**ACADL Long-chain specific acyl-CoA dehydrogenase, mitochondrial in Homo sapiens**

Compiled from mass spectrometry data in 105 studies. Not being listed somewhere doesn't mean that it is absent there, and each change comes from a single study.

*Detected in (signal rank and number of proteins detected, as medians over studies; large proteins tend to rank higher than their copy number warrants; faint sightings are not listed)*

• prostate tumor orthograft (Homo sapiens with Mus musculus) | rank 580 of 3000 (1 study)
• substantia nigra | rank 940 of 5200 (1 study)
• subcutaneous adipose tissue | rank 860 of 3900 (3 studies, 830 to 2000)
• pheochromocytoma cells | rank 850 of 3600 (1 study)
• HepaRG cells | rank 730 of 2200 (3 studies, 660 to 760)
• kidney tubulointerstitium | rank 1400 of 6800 (1 study)
• neuroblastoma cells | rank 530 of 800 (1 study)
• hepatocytes | rank 1200 of 3500 (7 studies, 1000 to 1800)
• hepatocyte spheroids | rank 1200 of 3200 (3 studies, 950 to 1500)
• Merkel cell carcinoma xenograft tumor (Homo sapiens with Mus musculus) | rank 2200 of 11000 (1 study)
• kidney | rank 1300 of 3200 (7 studies, 640 to 1700)
• thoracic aorta | rank 1900 of 6800 (1 study)
• pancreatic islets | rank 1600 of 4700 (1 study)
• kidney cortex | rank 1600 of 4600 (2 studies, 1300 to 2000)
• liver | rank 1700 of 4800 (17 studies, middle half 1300 to 1800)
• breast | rank 2100 of 7300 (1 study)
• occipital artery | rank 1600 of 4200 (1 study)
• liver spheroids | rank 1900 of 5900 (1 study)
• astrocytes (Homo sapiens with Human immunodeficiency virus 1 with Severe acute respiratory syndrome coronavirus 2) | rank 1900 of 5600 (1 study)
• exocrine pancreas parenchyma | rank 2000 of 5900 (1 study)
• pancreas | rank 1700 of 3600 (4 studies, 1600 to 2600)
• meninges | rank 1500 of 2800 (2 studies, 1300 to 1800)
• temporal artery | rank 1900 of 4200 (1 study)
• visceral adipose tissue | rank 1300 of 2000 (2 studies, 980 to 1700)
• transplanted colon organoids | rank 2000 of 4700 (1 study)
• thyroid | rank 1400 of 2200 (1 study)
• astrocytes (Homo sapiens with Severe acute respiratory syndrome coronavirus 2) | rank 2300 of 5600 (1 study)
• exocrine pancreas | rank 2400 of 5800 (2 studies, 1900 to 2900)
• craniopharyngioma | rank 2600 of 5300 (1 study)
• metastatic pancreatic ductal adenocarcinoma tumor | rank 3100 of 7000 (1 study)
• pancreatic stroma | rank 2700 of 5300 (1 study)
• astrocytes | rank 2800 of 5600 (1 study)
• prostate cancer organoids | rank 3100 of 7100 (1 study)
• lung | rank 3500 of 8300 (2 studies, 2900 to 4000)
• brain | rank 3100 of 6300 (1 study)
• U2OS cells | rank 3800 of 9000 (2 studies, 3500 to 4000)
• thyroid gland | rank 2500 of 4000 (1 study)
• femoral artery | rank 2400 of 3600 (1 study)
• cerebral cortex | rank 2500 of 3700 (1 study)
• kidney tubules | rank 3100 of 5000 (1 study)
• testis | rank 4000 of 5700 (1 study)
• adrenal gland | rank 4200 of 6300 (1 study)
• HEK293T cells | rank 5100 of 9000 (4 studies, 3300 to 7000)
• pancreatic tumor | rank 5100 of 8200 (2 studies)
• Huh7 cells | rank 6500 of 11000 (1 study)
• HEK293 cells | rank 6000 of 9200 (3 studies, 5700 to 7600)
• HCT116 cells | rank 7400 of 11000 (1 study)
• MDA-MB-468 cells | rank 7500 of 11000 (1 study)

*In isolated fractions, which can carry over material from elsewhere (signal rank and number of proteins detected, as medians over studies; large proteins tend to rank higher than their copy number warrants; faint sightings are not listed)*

• liver, mitochondria | rank 40 of 480 (1 study)
• podocytes, integrin adhesion complexes | rank 74 of 280 (1 study)
• angular gyrus, sarkosyl-insoluble fraction | rank 1100 of 4000 (1 study)

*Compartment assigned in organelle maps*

• mitochondrion | liver, SGBS adipocytes
• cytosol (UniProt gives mitochondrion) | NCI-H2009 cells
• cytosol, including cytoskeleton (UniProt gives mitochondrion) | NCI-H322 cells

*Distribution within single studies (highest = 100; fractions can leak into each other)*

• hepatocytes 100
• adipocytes 100, white adipose tissue 57, stromal vascular fraction 25
• fractions of MDA-MB-231 cells: large extracellular vesicles 100, motile vesicles 35

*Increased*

• 22Rv1 prostate cancer cells vs benign RWPE-1 cells, both in MEM, in human 22Rv1 prostate cancer cells vs human RWPE-1 benign prostate epithelial cells: quantified only in 22Rv1 (n=3)
• Torin plus CK2 inhibitor vs Torin alone, in cultured human cells (FamC set): 1.6× (n=4)
• Torin plus ATR inhibitor vs Torin alone, in cultured human cells (FamC set): 1.3× (n=4)
• embryoid body differentiation vs undifferentiated stem cells, in embryoid bodies differentiated from human HS980 embryonic stem cells vs human HS980 embryonic stem cells: 2.3× (n=3)
• induced hepatocytes vs iPSCs, both control, in induced hepatocytes differentiated from human iPSCs in culture vs human induced pluripotent stem cells: quantified only in iHep control (n=5)
• iPSC 201B7 vs parental dermal fibroblasts, in human induced pluripotent stem cells 201B7 vs human dermal fibroblasts HDF1388 in culture: quantified only in iPSC (n=3)
• day 60 vs day 5 of maturation, wild type, in human iPSC-derived cardiomyocytes: quantified only in WT day 60 flat (n=3)
• day 60 vs day 5 of maturation, cTnC D65A mutant, in human iPSC-derived cardiomyocytes: 6× (n=3)
• day 17 of differentiation vs day 0 iPSCs, in human Ff-I01 iPSCs differentiated into hepatocyte-like cells in 2D culture: 53× (n=2)
• day 21 of differentiation vs day 0 iPSCs, in human Ff-I01 iPSCs differentiated into hepatocyte-like cells in 2D culture: 84× (n=3)
• chromophobe renal cell carcinoma tumour vs adjacent healthy kidney tissue, in adjacent non-tumour kidney tissue from patients with chromophobe renal cell carcinoma: 2.7× (n=10)
• 10 µM TCBPS vs DMSO (8 days), in in vitro differentiated human SGBS adipocytes: 1.6× (n=4)
• FT671 vs DMSO, undifferentiated, in human SH-SY5Y neuroblastoma cells: quantified only in Undiff FT671 (n=3)
• differentiation for 10 days vs undifferentiated, wild type, in human SH-SY5Y neuroblastoma cells: quantified only in WT differentiated 10 (n=3)

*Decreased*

• gefitinib (48 h) vs untreated, both with control siRNA, in human A431 epidermoid carcinoma cells: 3.2× (n=3)
• triple-negative breast tumor vs matched adjacent non-tumor tissue, in surgically resected breast tissue from patients with triple-negative breast cancer: 3.5× (n=9)
• neoplastic parenchyma vs histologically healthy acinar parenchyma, in microdissected parenchymal regions of pancreas from pancreatic ductal adenocarcinoma patients: 6.8× (n=9)
• chronic heat stress 39 °C for 4 days vs 37 °C, wild type, in human HEK293T cells: 4.9× (n=3)
• chronic heat stress 39 °C for 1 day vs 37 °C, Hsp90α knockout, in human HEK293T cells: 2× (n=3)
• chronic heat stress 39 °C for 4 days vs 37 °C, Hsp90α knockout, in human HEK293T cells: 1.9× (n=3)
• chronic heat stress 39 °C for 4 days vs 37 °C, Hsp90β knockout, in human HEK293T cells: 2.1× (n=3)
• hepatocellular carcinoma tumor vs adjacent non-tumor tissue, in liver tissue from patients with hepatocellular carcinoma: 6.9× (n=124)
• hepatocellular carcinoma tumor vs matched adjacent non-tumor tissue, in liver tissue of hepatocellular carcinoma patients: 6.3× (n=8)
• lymphocyte-rich hepatocellular carcinoma vs adjacent normal tissue, in formalin-fixed paraffin-embedded liver tissue from patients with hepatocellular carcinoma: 2.6× (n=13)
• hepatocellular carcinoma tumor vs adjacent non-tumorous liver, in immune cell-depleted cell pellets (tumor, hepatocyte and stromal cells) from liver tissue of patients with hepatocellular carcinoma: 2.5× (n=29)
• lung tumor vs normal tumor-adjacent tissue, in lung tissue of non-small cell lung cancer patients: 4× (n=25)
• acinar cell carcinoma vs normal, in formalin-fixed paraffin-embedded pancreas tissue from people: quantified only in normal (n=9)
• pancreatoblastoma vs normal, in formalin-fixed paraffin-embedded pancreas tissue from people: quantified only in normal (n=9)
• pancreatic ductal adenocarcinoma vs normal, in formalin-fixed paraffin-embedded pancreas tissue from people: quantified only in normal (n=9)
• 10 µM TBBPA vs DMSO (8 days), in in vitro differentiated human SGBS adipocytes: 2.4× (n=4)

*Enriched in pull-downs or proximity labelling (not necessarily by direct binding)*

• AFG3L2-His pull-down vs cells without His-tagged bait, in anti-His pull-downs from human HEK293T Flp-In T-REx cells after DSP cross-linking and digitonin lysis: 3.6× (n=4)

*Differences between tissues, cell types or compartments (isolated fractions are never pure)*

• primary adipocytes vs stromal vascular fraction, in Homo sapiens: 3.8× higher (n=7)
• hepatic stellate cells vs hepatocytes, in Homo sapiens: quantified only in Hepatocytes (n=3)
• liver sinusoidal endothelial cells vs hepatocytes, in Homo sapiens: quantified only in Hepatocytes (n=3)
• MoVes vs small EVs, in extracellular vesicles from human MDA-MB-231 breast cancer cells: quantified only in MoVes (n=3)
• islets vs exocrine tissue, non-pregnant, in Homo sapiens: 2.8× lower (n=6)
• whole adipose tissue vs stromal vascular fraction, in Homo sapiens: 2× higher (n=7)